Title: vapA (V-type proton ATPase catalytic subunit A) in Plasmodium falciparum

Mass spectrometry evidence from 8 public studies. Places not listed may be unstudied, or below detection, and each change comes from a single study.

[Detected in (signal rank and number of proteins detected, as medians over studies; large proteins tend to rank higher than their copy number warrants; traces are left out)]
- stage V gametocytes — #53 of 2300 (1 study)
- ookinetes — #52 of 1400 (1 study)
- cultured cells — #220 of 3500 (3 studies, 220 to 310)
- asexual blood stage (Plasmodium falciparum with Homo sapiens) — #300 of 5900 (1 study)
- gametocytes — #330 of 3300 (2 studies, 160 to 500)

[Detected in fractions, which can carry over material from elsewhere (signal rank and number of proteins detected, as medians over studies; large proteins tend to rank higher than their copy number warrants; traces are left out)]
- gametocytes, 25-35% sucrose fraction — #56 of 1600 (1 study)
- gametocytes, 45-60% sucrose fraction — #110 of 1700 (1 study)
- gametocytes, 35-45% sucrose fraction — #180 of 1700 (1 study)